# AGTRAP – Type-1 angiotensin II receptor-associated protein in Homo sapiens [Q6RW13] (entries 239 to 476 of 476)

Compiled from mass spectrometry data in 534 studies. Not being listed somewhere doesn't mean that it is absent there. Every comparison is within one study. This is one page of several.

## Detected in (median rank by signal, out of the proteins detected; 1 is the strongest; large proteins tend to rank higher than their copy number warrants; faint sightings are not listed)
- N/TERT keratinocytes; #3100 of 4700 (1 study)
- JHOC-5 cells; #3700 of 6900 (2 studies, 2400 to 5100)
- pancreatic tumor; #4000 of 7600 (1 study)
- HUVEC; #4300 of 8900 (2 studies, 3300 to 5300)
- A375 cells; #3800 of 6900 (4 studies, 1900 to 4200)
- ES-2 cells; #3200 of 4800 (1 study)
- renal proximal tubular epithelial cells; #3600 of 6400 (1 study)
- LNCaP AI cells; #3800 of 6700 (1 study)
- A549-ACE2 cells (Homo sapiens with Severe acute respiratory syndrome coronavirus 2); #3500 of 5700 (3 studies, 3300 to 3700)
- induced hepatocytes; #3500 of 5900 (1 study)
- OCI-AML5 cells; #3500 of 5900 (1 study)
- ovarian tumor; #3900 of 7300 (3 studies, 3700 to 4600)
- cancer cell lines; #3800 of 6600 (1 study)
- AGS cells; #3400 of 5300 (3 studies, 3000 to 3700)
- astrocytes (Homo sapiens with Severe acute respiratory syndrome coronavirus 2); #3500 of 5600 (1 study)
- primary hepatocytes; #3400 of 5400 (2 studies)
- H4 cells; #3300 of 5100 (1 study)
- astrocytes (Homo sapiens with Human immunodeficiency virus 1 with Severe acute respiratory syndrome coronavirus 2); #3500 of 5600 (1 study)
- SKOV3-IP1 cells; #3700 of 6300 (1 study)
- NB4 cells; #3600 of 6000 (1 study)
- PEO1 cells; #3700 of 6300 (1 study)
- colorectal tumor; #4700 of 10000 (1 study)
- enteroids; #3700 of 6300 (1 study)
- SH-SY5Y cells; #4200 of 8000 (4 studies, 3600 to 4500)
- MCF-7 cells; #4000 of 7200 (7 studies, 1800 to 4900)
- bronchial epithelial cells (Homo sapiens with Severe acute respiratory syndrome-related coronavirus); #3500 of 5400 (1 study)
- anterior lens capsule; #3500 of 5500 (1 study)
- craniopharyngioma; #3400 of 5300 (1 study)
- MFM223 and MDA-MB-231 cells; #3900 of 6900 (1 study)
- prostate cancer cells; #4300 of 8400 (2 studies, 4200 to 4500)
- Ramos cells; #3500 of 5500 (2 studies, 2800 to 4300)
- HT-29 cells; #4600 of 9100 (3 studies, 4300 to 4700)
- liver; #3400 of 4900 (3 studies, 1700 to 3800)
- NCI-H292 cells; #3700 of 6000 (1 study)
- HUVEC-CS cells; #3800 of 5900 (1 study)
- osteoblasts; #4100 of 7100 (1 study)
- renal proximal tubular epithelial cells (Homo sapiens with BK polyomavirus); #3900 of 6400 (1 study)
- NCI-H1975 cells; #4400 of 7900 (1 study)
- lung; #4500 of 8300 (2 studies, 2400 to 6600)
- A549-hACE2 cells; #4000 of 6700 (1 study)
- RKO cells; #3800 of 5900 (1 study)
- ovarian clear cell carcinoma cells; #3900 of 6100 (1 study)
- bone marrow mesenchymal stem cells; #4200 of 7100 (1 study)
- bronchial epithelial cells; #3700 of 5500 (1 study)
- A549-hACE2 cells (Homo sapiens with Severe acute respiratory syndrome coronavirus 2); #4100 of 6700 (1 study)
- COR-L24 cells; #4600 of 8500 (1 study)
- HL-60 cells; #3700 of 5500 (2 studies, 3700 to 3800)
- DKFZ-BT40 cells; #3800 of 5600 (1 study)
- bronchial epithelial cells (Homo sapiens with Severe acute respiratory syndrome coronavirus 2); #3700 of 5400 (1 study)
- OV231 cells; #4300 of 7200 (1 study)
- kidney tubular epithelial cells; #4900 of 9200 (1 study)
- ARPE-19 cells; #4100 of 6600 (2 studies, 3200 to 5100)
- pelvis bone marrow; #3800 of 5500 (1 study)
- vertebra bone marrow; #3800 of 5400 (1 study)
- lentoid bodies; #4800 of 8700 (1 study)
- SW620 cells; #4200 of 6500 (1 study)
- mammary xenograft tumor (Homo sapiens with Mus musculus); #4700 of 8100 (1 study)
- Jurkat cells; #4600 of 8000 (4 studies, 3200 to 5600)
- cancer-associated fibroblasts; #4300 of 6700 (2 studies, 3800 to 4800)
- H460 cells; #4300 of 6500 (1 study)
- giant cell tumor of bone cells; #4500 of 7000 (1 study)
- KG-1 cells; #4200 of 6000 (1 study)
- EBC-1 cells; #4500 of 7100 (1 study)
- PSN1 cells; #5100 of 8900 (1 study)
- liver metastasis; #4500 of 7000 (1 study)
- myocardium; #4200 of 6000 (1 study)
- iPSC-derived cardiomyocytes; #5700 of 11000 (1 study)
- osteosarcoma cells; #4600 of 7100 (1 study)
- NCI-H1568 cells; #4600 of 7200 (1 study)
- U2OS cells; #4400 of 6600 (7 studies, 1900 to 4800)
- SNU-423 cells; #4400 of 6600 (1 study)
- brain endothelial cells; #5100 of 8500 (1 study)
- Huh7 cells (Homo sapiens with SARS coronavirus); #4400 of 6500 (1 study)
- liver endothelial cells; #5100 of 8400 (1 study)
- GAMG cells; #4500 of 6600 (1 study)
- TT cells; #5100 of 8100 (1 study)
- iPSC-derived cardiac cells; #4700 of 6800 (1 study)
- blood outgrowth endothelial cells; #5200 of 8300 (1 study)
- D283 Med cells; #5600 of 9600 (1 study)
- kidney endothelial cells; #5300 of 8500 (1 study)
- foreskin fibroblasts; #5500 of 9000 (1 study)
- embryonic stem cells; #5200 of 8100 (4 studies, 1400 to 6600)
- SK-MEL-147 cells; #5300 of 8000 (1 study)
- iPSC-derived neural cells; #5400 of 8300 (1 study)
- cerebral organoids; #5200 of 7800 (1 study)
- cardiac endothelial cells; #5500 of 8400 (1 study)
- lung endothelial cells; #5500 of 8500 (1 study)
- endothelial colony forming cells; #5500 of 8300 (1 study)
- embryoid bodies; #5900 of 9500 (1 study)
- aortic endothelial cells; #6000 of 8600 (1 study)

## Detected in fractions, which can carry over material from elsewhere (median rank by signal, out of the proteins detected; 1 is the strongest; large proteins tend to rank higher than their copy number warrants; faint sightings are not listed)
- HEK293T cells, lysosomes; #350 of 2700 (1 study)
- ARPE-19 cells, late endosomes; #340 of 2400 (1 study)
- bone marrow, extracellular vesicles; #250 of 950 (1 study)
- MDA-MB-231 cells, membranes; #590 of 4300 (1 study)
- IMR-90 cells, soluble fraction; #820 of 7100 (1 study)
- rhabdomyosarcoma cells, membranes; #710 of 4500 (1 study)
- lung adenocarcinoma cell lines, membranes; #530 of 2200 (1 study)
- NBL-S cells, plasma membrane; #820 of 4800 (1 study)
- LNCaP cells, extracellular vesicles; #740 of 3800 (1 study)
- SHEP21N cells, membranes; #690 of 3200 (1 study)
- MRC-5 cells, membranes; #660 of 2800 (1 study)
- SK-N-BE(2)-C cells, plasma membrane; #960 of 4900 (1 study)
- U2OS cells, mitochondrial membranes; #820 of 3600 (1 study)
- NLF cells, plasma membrane; #940 of 4300 (1 study)
- ARPE-19 cells, early endosomes; #720 of 2600 (1 study)
- ascites, extracellular vesicles; #800 of 2900 (1 study)
- NGP cells, plasma membrane; #1100 of 5500 (1 study)
- myoblasts, membranes; #840 of 3000 (1 study)
- SK-N-AS cells, plasma membrane; #1000 of 4400 (1 study)
- A549 cells, late endosomes (Homo sapiens with Influenza A virus); #1400 of 7200 (1 study)
- BEAS-2B cells, cytoplasm; #1000 of 3800 (1 study)
- IMR-5 cells, plasma membrane; #1100 of 4500 (1 study)
- foreskin fibroblasts, cytoplasm; #1400 of 5900 (1 study)
- NB-EBC1 cells, plasma membrane; #1400 of 5000 (1 study)
- A549 cells, early endosomes (Homo sapiens with Influenza A virus); #2100 of 7400 (1 study)

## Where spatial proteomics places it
- ribosome and other large protein complexes; A549 cells
- ribosome and protein complexes; A549 cells

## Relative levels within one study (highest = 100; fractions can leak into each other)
- hCMEC/D3 cells plasma membrane 100, hCMEC/D3 cells crude membranes 63, HBMEC/ciB cells plasma membrane 45, HBMEC/ciB cells crude membranes 34
- HCC70 cells 100, BT-549 cells 86, HCC1569 cells 80, HCC1937 cells 75, down to LCC2 cells 50
- SUM149PT cells 100, HCC1419 cells 91, MDA-MB-157 cells 74, CAL-51 cells 72, down to MCF7 cells 58
- HCC2157 cells 100, MDA-MB-231 cells 66, HCC1937 cells 62, MDA-MB-453 cells 59, down to HCC1599 cells 42
- Kupffer cells 100, hepatic stellate cells 92, liver sinusoidal endothelial cells 31, hepatocytes 6
- foreskin fibroblasts 100, embryoid bodies 67, embryonic stem cells 48
- Mono-Mac-6 cells 100, OCI-AML3 cells 64, SKM-1 cells 62, ML-2 cells 62, down to RS4;11 cells 11
- SK-MEL-3 cells 100, SK-MEL-1 cells 96, G-361 cells 63, SH-4 cells 59, down to A375 cells 27
- TALL-104 cells 100, TANOUE cells 36, RPMI-8402 cells 34, MHH-CALL-4 cells 34, down to PEER cells 18
- KYSE-270 cells 100, SU.86.86 cells 69, COR-L24 cells 46, TT cells 27
- CAL-33 cells 100, SK-N-AS cells 75, HEK293T cells 67, Jurkat cells 26
- PLC/PRF/5 cells 100, SNU-182 cells 90, HuH-6 cells 75, SNU-387 cells 63, down to Huh7 cells 27
- A431 cells 100, NCI-H2030 cells 86, SK-MEL-2 cells 80, BLM cells 64, down to SK-MEL-147 cells 15
- PLC/PRF/5 cells 100, SNU-182 cells 90, Huh-6 cells 75, SNU-387 cells 62, down to Huh7 cells 28
- NIH:OVCAR-3 cells 100, CaOV3 cells 92, A2780 cells 82, KURAMOCHI cells 78, down to ES-2 cells 35

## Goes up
- 6 Gy irradiation (48 h) vs untreated, in PBRM1 knockout cells, in human 1BR3-hTERT immortalized fibroblasts: 1.6× (n=2)
- gefitinib (48 h) vs untreated, both with control siRNA, in human A431 epidermoid carcinoma cells: 1.4× (n=3)
- dexamethasone (1 µM, 48 h) vs untreated, in human A549 lung adenocarcinoma cells: 1.7× (n=4)
- BT-549 triple-negative breast cancer cells vs non-tumorigenic MCF-10A cells, in human BT-549 breast cancer cells vs human MCF-10A breast epithelial cells: 1.9× (n=9)
- 30 days of differentiation vs undifferentiated stem cells, in human neocortex-derived neuroepithelial stem cell cultures: 2.2× (n=3)
- 60 days of differentiation vs undifferentiated stem cells, in human neocortex-derived neuroepithelial stem cell cultures: 3.9× (n=3)
- 90 days of differentiation vs undifferentiated stem cells, in human neocortex-derived neuroepithelial stem cell cultures: 3.2× (n=3)
- embryoid body differentiation vs undifferentiated stem cells, in embryoid bodies differentiated from human H9 embryonic stem cells vs human H9 embryonic stem cells: 1.6× (n=3)
- embryoid body differentiation vs undifferentiated stem cells, in embryoid bodies differentiated from human HS980 embryonic stem cells vs human HS980 embryonic stem cells: 1.4× (n=3)
- gefitinib-resistant HCC827/GR vs parental HCC827, in human HCC827 lung adenocarcinoma cells: 1.8× (n=3)
- CSC-enriched spheroids in serum-free 3D culture vs adherent parental cells in serum-containing medium, in human HCT116 colorectal cancer cells: 2.4× (n=3)
- hypoxia (1% O2, 1 week) vs normoxia (21% O2), in human HEK293 wild-type cells: 1.8× (n=3)
- ATPAF1, ATPAF2 and FMC1 triple knockout vs wild type, in mitoplasts from human HEK293 cells: 1.5× (n=2)
- HCMV infection (48 h) vs mock, in wild-type cells, in human HFF-1 foreskin fibroblasts: 2.1× (n=4)
- HCMV infection (72 h) vs mock, in wild-type cells, in human HFF-1 foreskin fibroblasts: 1.8× (n=4)
- HCMV infection (48 h) vs mock, in ZAP knockout cells, in human HFF-1 foreskin fibroblasts: 1.6× (n=4)
- HCMV infection (72 h) vs mock, in ZAP knockout cells, in human HFF-1 foreskin fibroblasts: 2.3× (n=4)
- Torin2 (24 h) vs DMSO, in human HMC3 microglial cells: 1.6× (n=3)
- miR-940 overexpression vs control pre-miR transfection, in human HT-1080 fibrosarcoma cells: 1.6× (n=4)
- replicative senescent vs proliferative, both ATP-supplemented, in NP-40-soluble fraction of human IMR90 lung fibroblasts: 1.6× (n=4)
- Inflachromene (5 days) vs untreated, in proliferative early-passage human IMR90 lung fibroblasts: 2.3× (n=3)
- hydrogen peroxide (2 h, lysed 24 h later) vs untreated, in proliferative early-passage human IMR90 lung fibroblasts: 1.6× (n=3)
- day 17 of differentiation vs day 0, in human induced pluripotent stem cells differentiated into keratinocytes in culture: 1.6× (n=5)
- day 7 of differentiation vs day 0 iPSCs, in human Ff-I01 iPSCs differentiated into hepatocyte-like cells in 2D culture: 1.6× (n=3)
- day 9 of differentiation vs day 0 iPSCs, in human Ff-I01 iPSCs differentiated into hepatocyte-like cells in 2D culture: 1.5× (n=3)
- day 11 of differentiation vs day 0 iPSCs, in human Ff-I01 iPSCs differentiated into hepatocyte-like cells in 2D culture: 1.9× (n=3)
- day 13 of differentiation vs day 0 iPSCs, in human Ff-I01 iPSCs differentiated into hepatocyte-like cells in 2D culture: 2.1× (n=3); this study has 2 more such comparisons
- hepatocellular carcinoma tumor vs adjacent non-tumor tissue, in liver tissue from patients with hepatocellular carcinoma: 1.7× (n=124)
- LNCaP prostate cancer cells vs benign RWPE-1 cells, both in MEM, in human LNCaP prostate cancer cells vs human RWPE-1 benign prostate epithelial cells: 2.2× (n=3)
- 10 nM R1881 vs ethanol vehicle, in human LNCaP cells grown in charcoal-stripped serum medium: 1.7× (n=3)
- compound T (48 h) vs DMSO, in human LNCaP cells: 1.9× (n=3)
- palbociclib (7 days) vs DMSO, in serum-containing medium, in human MDA-MB-231 breast cancer cells: 1.6× (n=2)
- palbociclib (7 days) vs DMSO, serum-free medium for the last 24 h, in human MDA-MB-231 breast cancer cells: 1.5× (n=3)
- M1 polarization (LPS + IFN-gamma) vs M2 polarization (IL-4 + IL-13), in in vitro polarized macrophages derived from blood monocytes of healthy donors: 1.8× (n=3)
- CAF-induced MDSC vs immature dendritic cells, in monocyte-derived myeloid cells from healthy human blood donors: quantified only in CAF-induced MDSC (n=3)
- DOT1L inhibitor plus EZH2 inhibitor vs DMSO, in human OCI-Ly18 diffuse large B cell lymphoma cells: 1.6× (n=4)
- RMC-7977 (168 h) vs DMSO, in human PANC-1 pancreatic cancer cells: 2.4× (n=3)
- sotorasib (5 days) vs DMSO, in human pancreatic ductal adenocarcinoma cells: 2.5× (n=3)
- JWJ-01-306 (5 days) vs DMSO, in human pancreatic ductal adenocarcinoma cells: 1.7× (n=3)
- 500 nM brequinar (7 days) vs DMSO, in human PaTu-8902 pancreatic cancer cells: 1.5× (n=3)
- 5 uM brequinar (7 days) vs DMSO, in human PaTu-8902 pancreatic cancer cells: 1.6× (n=3)
- enlarged cells vs contact-inhibited cells, both in palbociclib for 6 days, in human RPE1 cells arrested in G1 with palbociclib: 1.3× (n=3)
- differentiation for 10 days vs undifferentiated, wild type, in human SH-SY5Y neuroblastoma cells: 2× (n=3)
- 500 nM decitabine vs untreated, in human SKOV3-IP1 ovarian cancer cells: 1.8× (n=3)
- GPX1 shRNA knockdown vs non-targeting control shRNA, in human T-5H-FC#1 myxoid liposarcoma model cells transduced with lentiviral shRNA, grown as adherent monolayer cultures: 1.6× (n=3)
- CPSF6 knockdown vs non-silencing control, both at 32 °C, in human U-2 OS osteosarcoma cells: 1.6× (n=4)
- aging vs control, in human WI-38 fibroblast cells: 1.6×

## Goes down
- CR-1-31-B (10 nM, 36 h) vs DMSO, in human A375 melanoma cells: 1.6× (n=4)
- TGS1 knockdown vs control shRNA, in human acute myeloid leukaemia cells: 1.5× (n=3)
- osteogenic induction for 14 days vs growth medium (day 0), mock control cells, in human ASC/TERT1 adipose-derived mesenchymal stem cells carrying an empty vector: 1.6× (n=3)
- ARDS vs healthy control, in sorted CD14++CD16- classical blood monocytes of adults: 4× (n=4)
- cortical organoids (IDMA medium) vs undifferentiated iPSCs, in 10-week cortical organoids differentiated from human induced pluripotent stem cells vs human induced pluripotent stem cells (UCLiOO017-A-1 line): quantified only in iPSC (n=3)
- rosiglitazone vs solvent control, in adipocytes differentiated in culture from stromal vascular fraction cells of human subcutaneous adipose tissue: 1.8× (n=7)
- ATP5MG-tFT vs ILE-Deg-tFT expression, in human HEK293 Flp-In T-REx cells: 1.5× (n=4)
- HA-tagged Orf9b expression vs mock, in TOM70 knockdown cells, in human HEK293 cells grown on galactose medium: quantified only in KD mock (n=4)
- LYSET knockout vs wild type, in lysosomes purified from human HEK293T cells: 2.3× (n=3)
- day 7 vs day 0 of differentiation, in human imBMEP-A immortalized bone marrow erythroid progenitor cells: 2.4× (n=8)
- day 8 vs day 0 of neuronal differentiation, in H9 human embryonic stem cells differentiating into induced neurons by NGN2 induction: 2.7× (n=2)
- day 10 vs day 0 of neuronal differentiation, in H9 human embryonic stem cells differentiating into induced neurons by NGN2 induction: 2.7× (n=2)
- day 12 vs day 0 of neuronal differentiation, in H9 human embryonic stem cells differentiating into induced neurons by NGN2 induction: 2.6× (n=2)
- day 3 of neuronal differentiation vs undifferentiated iPSCs, in human KOLF2.1J iPSCs differentiated into neurons in culture: 2.3× (n=5)
- day 7 of neuronal differentiation vs undifferentiated iPSCs, in human KOLF2.1J iPSCs differentiated into neurons in culture: 4.6× (n=5)
- day 10 of neuronal differentiation vs undifferentiated iPSCs, in human KOLF2.1J iPSCs differentiated into neurons in culture: 7.9× (n=5)
- day 14 of neuronal differentiation vs undifferentiated iPSCs, in human KOLF2.1J iPSCs differentiated into neurons in culture: 6.7× (n=5); this study has 2 more such comparisons
- basal-out suspension culture vs Matrigel culture, both in differentiation medium for 6 days, in human jejunal enteroids derived from adult stem cells: 1.8× (n=4)
- apical-out suspension culture vs Matrigel culture, both in differentiation medium for 6 days, in human jejunal enteroids derived from adult stem cells: 1.9× (n=4)
- chronic BRAF-inhibitor resistant vs parental, both DMSO-treated, in human K029A melanoma cells: 1.7× (n=3)
- day 34 vs day 22 of differentiation, in kidney organoids differentiated from human induced pluripotent stem cells: 1.6× (n=3)
- hepatocellular carcinoma vs intrahepatic cholangiocarcinoma on normal liver, in fresh-frozen tumour tissue from patients with liver or bile duct cancers: 2.9× (n=6)
- MALAT1 knockdown vs negative control, in human LM3 hepatocellular carcinoma cells: 2.1× (n=3)
- day 15 of differentiation vs day 0, wild type, in human LUHMES cells differentiated towards neurons in culture: quantified only in WT day 0 (n=3)
- large cell neuroendocrine carcinoma vs adenocarcinoma, in early-stage non-small cell lung cancer tumours: 1.3× (n=10)
- M2a vs M1 polarization, both in 2D culture, in human macrophages cultured on type I collagen: 4× (n=2)
- MDA-MB-231 triple-negative breast cancer cells vs non-tumorigenic MCF-10A cells, in human MDA-MB-231 breast cancer cells vs human MCF-10A breast epithelial cells: 2.3× (n=9)
- 100 nM crenolanib vs DMSO control, in extracellular vesicles secreted by human MOLM-14 acute myeloid leukemia cells: 1.6× (n=3)
- 10 nM crenolanib plus 50 nM HPI-1 vs DMSO control, in extracellular vesicles secreted by human MOLM-14 acute myeloid leukemia cells: 1.5× (n=3)
- 48 h after enzymatic dissociation vs undissociated monolayer, in human induced pluripotent stem cell-derived retinal pigment epithelium monolayers: 1.3× (n=3)
- primary ciliary dyskinesia vs cystic fibrosis before therapy, in sputum of adults and adolescents: 1.7× (n=29)
- ELX/TEZ/IVA treatment vs baseline before treatment, in sputum of people with cystic fibrosis: 1.9× (n=23)
- postoperative leakage vs no leakage, day 1 after surgery, in postoperative abdominal drain fluid from patients after pancreatic surgery: 2.1× (n=14)
- postoperative leakage vs no leakage, day 3 after surgery, in postoperative abdominal drain fluid from patients after pancreatic surgery: 2.2× (n=14)
- PMA-differentiated M0 macrophages vs undifferentiated THP-1 monocytes, in PMA-differentiated human THP-1 macrophages vs human THP-1 cells: 1.8× (n=3)
- 32 °C vs 37 °C in non-silencing control cells, in human U-2 OS osteosarcoma cells: 1.8× (n=4)

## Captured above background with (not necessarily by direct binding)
- CD47 pull-down vs control vector, in anti-HA pull-downs from human glioblastoma cells: 4× (n=3)
- APEX2-CFTR WT pull-down vs non-transfected cells, in streptavidin pull-downs of biotinylated proteins from human HEK293 cells: quantified only in APEX2-CFTR WT (n=3)
- ubiquitin pull-down vs empty beads, in Strep-Tactin pull-downs from human HEK293T cell lysate: quantified only in ubiquitin (n=3)
- Strep-tagged ubiquitin pull-down vs empty beads, in Strep-Tactin pull-downs from human HEK293T whole cell extract: quantified only in Ub wild type (n=3)
- TMEM192-3xHA vs TMEM192-2xFLAG IP, in TECPR2 mutant cells, in lysosome immunoprecipitations from human 293T cells expressing tagged TMEM192: 3.1× (n=4)
- ZDHHC15(Y184G) vs wild-type ZDHHC15, both labelled with 20-cPr probe, in probe-labelled, click-enriched proteins from human HEK293T cells overexpressing ZDHHC15: quantified only in Y184G mutant (n=4)
- with hydroxylamine vs without hydroxylamine, in acyl-biotin exchange pull-downs from human HEK293T cells: 4.6× (n=2)
- late endosome/lysosome APEX2 (LAMTOR1) vs cytosolic APEX2 (NES), in streptavidin pull-downs of APEX2-biotinylated proteins from human HEK293T cells: 3.9× (n=3)
- endocytosed biotinylated capture vs control capture, hypoxia, in streptavidin pull-downs from human U87MG glioma cells: quantified only in Endocytosed hypoxia (n=3)

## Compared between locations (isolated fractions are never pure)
- late vs early endosomes, infected without amphotericin B, in Homo sapiens A549 cells: 1.8× higher (n=3)
- isolated cerebral vessels vs bulk cortical tissue, in cortical brain tissue of healthy adult humans: quantified only in Isolated vessels (n=4)
- foreskin fibroblasts vs HS980 embryonic stem cells, in Homo sapiens: 2.1× higher (n=3)
- HBMEC/ciB vs hCMEC/D3 plasma membrane, in Homo sapiens plasma membrane: 2.2× lower (n=3)
- nuclear fraction vs cytoplasmic fraction, in Homo sapiens HEK293F cells: quantified only in cytoplasm input (n=4)
- hepatic stellate cells vs hepatocytes, in Homo sapiens: 14× higher (n=3)
- liver sinusoidal endothelial cells vs hepatocytes, in Homo sapiens: 4.4× higher (n=3)

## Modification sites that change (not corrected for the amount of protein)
- S127 phosphorylation (Q6RW13): vvDD-IL2 vaccinia virus infection vs mock, in human PANC-1 pancreatic carcinoma cells: 1.4× higher (n=4)
- S127 phosphorylation (Q6RW13): TNF plus Smac mimetic plus IDN-6556 vs TNF plus Smac mimetic (3 h), in human U937 cells (control clones): 2.1× lower (n=7)
- S138 phosphorylation (Q6RW13): DYRK1B-SFB overexpression (doxycycline, 36 h) vs DYRK1B control line, in human RPE1 epithelial cells: 5.1× higher (n=2)
- S138 phosphorylation (Q6RW13): kinase-dead DYRK1A(K188R)-SFB vs wild-type DYRK1A-SFB overexpression, in human RPE-1 retinal pigment epithelial cells: 2.4× lower (n=4)
- Y133 phosphotyrosine (Q6RW13): CRP-XL (10 µg/ml, 5 min) vs resting, in washed blood platelets from healthy adult volunteers: 29× higher (n=5)
- Y133 phosphorylation (Q6RW13): Src expression vs mock, in human SW620 colon cancer cells transduced with retroviral vectors: 14× higher (n=2)
- Y133 tyrosine phosphorylation (Q6RW13): 3-IB-PP1 (15 min) vs DMSO, in human TMD8 B-cell lymphoma cells expressing analog-sensitive CSK-T266G: 2.4× higher (n=2)